## Vitis vinifera VIT_10s0003g03300 – DUF538 domain-containing protein

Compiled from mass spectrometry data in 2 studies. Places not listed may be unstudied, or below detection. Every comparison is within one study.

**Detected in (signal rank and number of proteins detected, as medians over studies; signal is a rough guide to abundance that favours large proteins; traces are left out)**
- berry mesocarp; rank 660 of 1400 (1 study)
- leaf petiole; rank 1500 of 3900 (1 study)
- leaf petiole (Vitis vinifera with Grapevine red blotch virus); rank 1600 of 4000 (1 study)

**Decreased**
- post-veraison vs pre-veraison [berry mesocarp of Niagara Rosada grapevine]: 1.7× (n=3)
- post-veraison vs veraison [berry mesocarp of Niagara Rosada grapevine]: 1.9× (n=3)